**N-acyl-aliphatic-L-amino acid amidohydrolase (LOC100783172), Glycine max**

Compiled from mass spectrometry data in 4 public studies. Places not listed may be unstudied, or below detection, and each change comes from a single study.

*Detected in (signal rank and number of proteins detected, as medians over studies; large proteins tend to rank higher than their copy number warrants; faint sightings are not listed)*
tofu | no. 390 of 1300 (1 study)
root | no. 1300 of 5500 (1 study)
leaf | no. 830 of 1900 (1 study)
tempeh (microbial community with Glycine max) | no. 660 of 1100 (1 study)
radicle | no. 1200 of 3100 (1 study)